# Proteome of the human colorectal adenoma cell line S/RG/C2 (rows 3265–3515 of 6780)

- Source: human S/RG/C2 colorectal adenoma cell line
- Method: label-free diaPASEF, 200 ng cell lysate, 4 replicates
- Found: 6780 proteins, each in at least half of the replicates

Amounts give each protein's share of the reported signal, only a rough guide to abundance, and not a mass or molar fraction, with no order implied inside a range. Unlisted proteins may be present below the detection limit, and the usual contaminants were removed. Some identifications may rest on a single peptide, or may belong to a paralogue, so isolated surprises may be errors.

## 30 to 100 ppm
- AAGAB (Alpha- and gamma-adaptin-binding protein p34)
- AFF4 (AF4/FMR2 family member 4)
- AGT (Angiotensinogen)
- AHNAK2 (Protein AHNAK2)
- AKAP13 (A-kinase anchor protein 13)
- AKAP5 (A-kinase anchor protein 5)
- ALDH5A1 (Succinate-semialdehyde dehydrogenase, mitochondrial)
- ALG11 (GDP-Man:Man(3)GlcNAc(2)-PP-Dol alpha-1,2-mannosyltransferase)
- AP3S1 (AP-3 complex subunit sigma-1)
- ARHGEF2 (Rho guanine nucleotide exchange factor 2)
- ARID1B (AT-rich interactive domain-containing protein 1B)
- ARL1 (ADP-ribosylation factor-like protein 1)
- ARSB (Arylsulfatase B)
- ASPSCR1 (Tether containing UBX domain for GLUT4)
- ATF7 (Cyclic AMP-dependent transcription factor ATF-7)
- ATRX (Transcriptional regulator ATRX)
- AUP1 (Lipid droplet-regulating VLDL assembly factor AUP1)
- B4GALT3 (Beta-1,4-galactosyltransferase 3)
- B4GALT5 (Beta-1,4-galactosyltransferase 5)
- BANP (Protein BANP)
- BCL11B (B-cell lymphoma/leukemia 11B)
- BCR (Breakpoint cluster region protein)
- BHLHE40 (Class E basic helix-loop-helix protein 40)
- BICDL2 (BICD family-like cargo adapter 2)
- BOD1 (Biorientation of chromosomes in cell division protein 1)
- BRD8 (Bromodomain-containing protein 8)
- BSPRY (B box and SPRY domain-containing protein)
- BYSL (Bystin)
- C11orf68 (UPF0696 protein C11orf68)
- C4A (Complement C4-A)
- C6orf132 (Uncharacterized protein C6orf132)
- CAB39 (Calcium-binding protein 39)
- CALCOCO2 (Calcium-binding and coiled-coil domain-containing protein 2)
- CAPN2 (Calpain-2 catalytic subunit)
- CCNK (Cyclin-K)
- CDH3 (Cadherin-3)
- CDPF1 (Cysteine-rich DPF motif domain-containing protein 1)
- CENPF (Centromere protein F)
- CENPX (Centromere protein X)
- CFAP69 (Cilia- and flagella-associated protein 69)
- CHFR (E3 ubiquitin-protein ligase CHFR)
- CHID1 (Chitinase domain-containing protein 1)
- CIC (Protein capicua homolog)
- CKS1B (Cyclin-dependent kinases regulatory subunit 1)
- CLN3 (Battenin)
- CNNM3 (Metal transporter CNNM3)
- CNST (Consortin)
- COG5 (Conserved oligomeric Golgi complex subunit 5)
- COG6 (Conserved oligomeric Golgi complex subunit 6)
- COPS6 (COP9 signalosome complex subunit 6)
- CRACD (Capping protein-inhibiting regulator of actin dynamics)
- CTDSP1 (Carboxy-terminal domain RNA polymerase II polypeptide A small phosphatase 1)
- CTPS2 (CTP synthase 2)
- CYRIB (CYFIP-related Rac1 interactor B)
- DDX18 (ATP-dependent RNA helicase DDX18)
- DDX19A (ATP-dependent RNA helicase DDX19A)
- DERA (Deoxyribose-phosphate aldolase)
- DHRS1 (Dehydrogenase/reductase SDR family member 1)
- DIPK2A (Divergent protein kinase domain 2A)
- DLG3 (Disks large homolog 3)
- DMAC2L (ATP synthase subunit s, mitochondrial)
- EBAG9 (Receptor-binding cancer antigen expressed on SiSo cells)
- ECI2 (Enoyl-CoA delta isomerase 2)
- EMC3 (ER membrane protein complex subunit 3)
- ERC1 (ELKS/Rab6-interacting/CAST family member 1)
- ESF1 (ESF1 homolog)
- ESPN (Espin)
- ESS2 (Splicing factor ESS-2 homolog)
- EXOSC4 (Exosome complex component RRP41)
- EXOSC8 (Exosome complex component RRP43)
- FAHD2A (Oxaloacetate tautomerase FAHD2A, mitochondrial)
- FBXO4 (F-box only protein 4)
- FCHO2 (F-BAR domain only protein 2)
- FLII (Protein flightless-1 homolog)
- FMR1 (Fragile X messenger ribonucleoprotein 1)
- FN3K (Fructosamine-3-kinase)
- FOXK2 (Forkhead box protein K2)
- FTSJ3 (pre-rRNA 2'-O-ribose RNA methyltransferase FTSJ3)
- FYCO1 (FYVE and coiled-coil domain-containing protein 1)
- GALNT10 (Polypeptide N-acetylgalactosaminyltransferase 10)
- GATA6 (Transcription factor GATA-6)
- GBE1 (1,4-alpha-glucan-branching enzyme)
- GCFC2 (Intron Large complex component GCFC2)
- GEMIN6 (Gem-associated protein 6)
- GHDC (GH3 domain-containing protein)
- GIT1 (ARF GTPase-activating protein GIT1)
- GK/GK3 (Glycerol kinase)
- GLUL (Glutamine synthetase)
- GMPR2 (GMP reductase 2)
- GNPTAB (N-acetylglucosamine-1-phosphotransferase subunits alpha/beta)
- GNPTG (N-acetylglucosamine-1-phosphotransferase subunit gamma)
- GRWD1 (Glutamate-rich WD repeat-containing protein 1)
- GSK3B (Glycogen synthase kinase-3 beta)
- GTF2F2 (General transcription factor IIF subunit 2)
- HERC2 (E3 ubiquitin-protein ligase HERC2)
- HHLA2 (HERV-H LTR-associating protein 2)
- HIP1R (Huntingtin-interacting protein 1-related protein)
- HMBS (Porphobilinogen deaminase)
- HMGN1 (Non-histone chromosomal protein HMG-14)
- HS2ST1 (Heparan sulfate 2-O-sulfotransferase 1)
- HSF1 (Heat shock factor protein 1)
- HSPA4L (Heat shock 70 kDa protein 4L)
- HSPBP1 (Hsp70-binding protein 1)
- ICOSLG (ICOS ligand)
- IFT22 (Intraflagellar transport protein 22 homolog)
- IL1RAP (Interleukin-1 receptor accessory protein)
- IMUP (Immortalization up-regulated protein)
- INPP5D (Phosphatidylinositol 3,4,5-trisphosphate 5-phosphatase 1)
- INSR (Insulin receptor)
- IQGAP2 (Ras GTPase-activating-like protein IQGAP2)
- ISG15 (Ubiquitin-like protein ISG15)
- ITK (Tyrosine-protein kinase ITK/TSK)
- KCMF1 (E3 ubiquitin-protein ligase KCMF1)
- KCNQ1 (Potassium voltage-gated channel subfamily KQT member 1)
- KIAA0040 (Uncharacterized protein KIAA0040)
- KIRREL1 (Kin of IRRE-like protein 1)
- KLF3 (Krueppel-like factor 3)
- LACTB (Serine beta-lactamase-like protein LACTB, mitochondrial)
- LAMC1 (Laminin subunit gamma-1)
- LGALSL (Galectin-related protein)
- LIMD1 (LIM domain-containing protein 1)
- LIPA (Lysosomal acid lipase/cholesteryl ester hydrolase)
- LSG1 (Large subunit GTPase 1 homolog)
- MAFG (Transcription factor MafG)
- MAGI1 (Membrane-associated guanylate kinase, WW and PDZ domain-containing protein 1)
- MAN1A2 (Mannosyl-oligosaccharide 1,2-alpha-mannosidase IB)
- MAP2K3 (Dual specificity mitogen-activated protein kinase kinase 3)
- MAPK13 (Mitogen-activated protein kinase 13)
- MAPRE3 (Microtubule-associated protein RP/EB family member 3)
- MAZ (Myc-associated zinc finger protein)
- MBOAT7 (Membrane-bound acylglycerophosphatidylinositol O-acyltransferase MBOAT7)
- MCAT (Malonyl-CoA-acyl carrier protein transacylase, mitochondrial)
- MCU (Calcium uniporter protein, mitochondrial)
- MECOM (Histone-lysine N-methyltransferase MECOM)
- MET (Hepatocyte growth factor receptor)
- MGAT4A (Alpha-1,3-mannosyl-glycoprotein 4-beta-N-acetylglucosaminyltransferase A)
- MGST3 (Glutathione S-transferase 3, mitochondrial)
- MIS12 (Protein MIS12 homolog)
- MKRN2 (E3 ubiquitin-protein ligase makorin-2)
- MMGT1 (ER membrane protein complex subunit 5)
- MOB4 (MOB-like protein phocein)
- MRPL2 (Large ribosomal subunit protein uL2m)
- MRPS14 (Small ribosomal subunit protein uS14m)
- MTARC2 (Mitochondrial amidoxime reducing component 2)
- MTFP1 (Mitochondrial fission process protein 1)
- MTX3 (Metaxin-3)
- MVD (Diphosphomevalonate decarboxylase)
- MYO5C (Unconventional myosin-Vc)
- NAA50 (N-alpha-acetyltransferase 50)
- NADSYN1 (Glutamine-dependent NAD(+) synthetase)
- NCOR2 (Nuclear receptor corepressor 2)
- NECTIN3 (Nectin-3)
- NELFE (Negative elongation factor E)
- NFS1 (Cysteine desulfurase)
- NOL8 (Nucleolar protein 8)
- NPM3 (Nucleoplasmin-3)
- NSMCE2 (E3 SUMO-protein ligase NSE2)
- NSMCE3 (Non-structural maintenance of chromosomes element 3 homolog)
- NUP37 (Nucleoporin Nup37)
- NXT1 (NTF2-related export protein 1)
- OPA3 (Optic atrophy 3 protein)
- PAAF1 (Proteasomal ATPase-associated factor 1)
- PCBP3 (Poly(rC)-binding protein 3)
- PDLIM7 (PDZ and LIM domain protein 7)
- PDSS2 (All trans-polyprenyl-diphosphate synthase PDSS2)
- PI4K2A (Phosphatidylinositol 4-kinase type 2-alpha)
- PI4KA (Phosphatidylinositol 4-kinase alpha)
- PIEZO1 (Piezo-type mechanosensitive ion channel component 1)
- PIGS (GPI-anchor transamidase component PIGS)
- PIGT (GPI-anchor transamidase component PIGT)
- PLEKHA5 (Pleckstrin homology domain-containing family A member 5)
- PLPP6 (Polyisoprenoid diphosphate/phosphate phosphohydrolase PLPP6)
- POLR1A (DNA-directed RNA polymerase I subunit RPA1)
- POMP (Proteasome maturation protein)
- PPL (Periplakin)
- PPP1R10 (Serine/threonine-protein phosphatase 1 regulatory subunit 10)
- PPP1R12C (Protein phosphatase 1 regulatory subunit 12C)
- PPP5C (Serine/threonine-protein phosphatase 5)
- PPP6C (Serine/threonine-protein phosphatase 6 catalytic subunit)
- PRKCD (Protein kinase C delta type)
- PRPF38A (Pre-mRNA-splicing factor 38A)
- PSMA2 (Proteasome subunit alpha type-2)
- PSMD12 (26S proteasome non-ATPase regulatory subunit 12)
- PTGR1 (Prostaglandin reductase 1)
- PTPRF (Receptor-type tyrosine-protein phosphatase F)
- PURB (Transcriptional regulator protein Pur-beta)
- PXMP2 (Peroxisomal membrane protein 2)
- PYCR2 (Pyrroline-5-carboxylate reductase 2)
- QNG1 (Queuosine 5'-phosphate N-glycosylase/hydrolase)
- RAB11FIP4 (Rab11 family-interacting protein 4)
- RAB3GAP2 (Rab3 GTPase-activating protein non-catalytic subunit)
- RABIF (Guanine nucleotide exchange factor MSS4)
- RACGAP1 (Rac GTPase-activating protein 1)
- RANBP10 (Ran-binding protein 10)
- RFLNA (Refilin-A)
- RILP (Rab-interacting lysosomal protein)
- RNF167 (E3 ubiquitin-protein ligase RNF167)
- RSU1 (Ras suppressor protein 1)
- RUSF1 (RUS family member 1)
- SAP30 (Histone deacetylase complex subunit SAP30)
- SATB2 (DNA-binding protein SATB2)
- SCAF4 (SR-related and CTD-associated factor 4)
- SEC23IP (SEC23-interacting protein)
- SEPHS2 (Selenide, water dikinase 2)
- SERF2 (Small EDRK-rich factor 2)
- SH3BGRL2 (SH3 domain-binding glutamic acid-rich-like protein 2)
- SH3GLB1 (Endophilin-B1)
- SIRT3 (NAD-dependent protein deacetylase sirtuin-3, mitochondrial)
- SIRT5 (NAD-dependent protein deacylase sirtuin-5, mitochondrial)
- SLC26A6 (Solute carrier family 26 member 6)
- SLC31A1 (High affinity copper uptake protein 1)
- SLC38A10 (Solute carrier family 38 member 10)
- SLC39A11 (Zinc transporter ZIP11)
- SLC6A6 (Sodium- and chloride-dependent taurine transporter)
- SLC9A6 (Sodium/hydrogen exchanger 6)
- SMARCA2 (SWI/SNF-related matrix-associated actin-dependent regulator of chromatin subfamily A member 2)
- SMARCA5 (SWI/SNF-related matrix-associated actin-dependent regulator of chromatin subfamily A member 5)
- SPTLC1 (Serine palmitoyltransferase 1)
- STAP2 (Signal-transducing adaptor protein 2)
- STBD1 (Starch-binding domain-containing protein 1)
- STS (Steryl-sulfatase)
- STX5 (Syntaxin-5)
- SURF4 (Surfeit locus protein 4)
- SYNPO (Synaptopodin)
- TAOK3 (Serine/threonine-protein kinase TAO3)
- TAP2 (Antigen peptide transporter 2)
- TBCB (Tubulin-folding cofactor B)
- TCF7L2 (Transcription factor 7-like 2)
- TDP1 (Tyrosyl-DNA phosphodiesterase 1)
- TFAP4 (Transcription factor AP-4)
- TFEB (Transcription factor EB)
- THOP1 (Thimet oligopeptidase)
- TMC4 (Voltage-gated chloride channel TMC4)
- TMEM192 (Transmembrane protein 192)
- TMEM63B (Mechanosensitive cation channel TMEM63B)
- TNFRSF21 (Tumor necrosis factor receptor superfamily member 21)
- TNRC6B (Trinucleotide repeat-containing gene 6B protein)
- TRAPPC12 (Trafficking protein particle complex subunit 12)
- TRIM56 (E3 ubiquitin-protein ligase TRIM56)
- TTC17 (Tetratricopeptide repeat protein 17)
- UBA3 (NEDD8-activating enzyme E1 catalytic subunit)
- USE1 (Vesicle transport protein USE1)
- UTP14A (U3 small nucleolar RNA-associated protein 14 homolog A)
- VAMP7 (Vesicle-associated membrane protein 7)
- WDR36 (WD repeat-containing protein 36)
- WDR44 (WD repeat-containing protein 44)
- WDR55 (WD repeat-containing protein 55)
- WDR74 (WD repeat-containing protein 74)
- WIPF2 (WAS/WASL-interacting protein family member 2)
- WNK1 (Serine/threonine-protein kinase WNK1)
- ZFR (Zinc finger RNA-binding protein)